GTF2B General transcription factor TFIIB in Gallus gallus

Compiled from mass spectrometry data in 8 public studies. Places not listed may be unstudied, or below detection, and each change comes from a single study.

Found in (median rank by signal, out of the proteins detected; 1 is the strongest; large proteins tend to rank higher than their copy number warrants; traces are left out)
• bursa of Fabricius (Gallus gallus with Reticuloendotheliosis virus): no. 1500 of 5600 (1 study)
• DT40 cells: no. 1500 of 5100 (2 studies, 1300 to 1800)
• chondrogenic micromass culture: no. 2100 of 5900 (1 study)
• midbrain: no. 2400 of 5800 (1 study)
• liver: no. 2700 of 5300 (1 study)
• brain: no. 3900 of 6300 (1 study)

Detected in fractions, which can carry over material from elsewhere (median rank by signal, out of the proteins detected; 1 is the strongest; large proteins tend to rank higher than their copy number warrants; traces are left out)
• DT40 cells, chromatin: no. 740 of 4200 (1 study)

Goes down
• chondrogenic micromass cultures from chicken embryonic limb bud chondroprogenitor cells | day 15 vs day 1 of chondrogenic culture | 2.3-fold (n=3)
• chondrogenic micromass cultures from chicken embryonic limb bud chondroprogenitor cells | day 6 vs day 1 of chondrogenic culture | 2.4-fold (n=3)

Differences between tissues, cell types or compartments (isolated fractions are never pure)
• Gallus gallus embryo cells | migrasomes (collagen) vs cell body | 1.5-fold lower (n=3)
• Gallus gallus embryo cells | migrasomes (trypsin) vs cell body | 1.6-fold lower (n=2)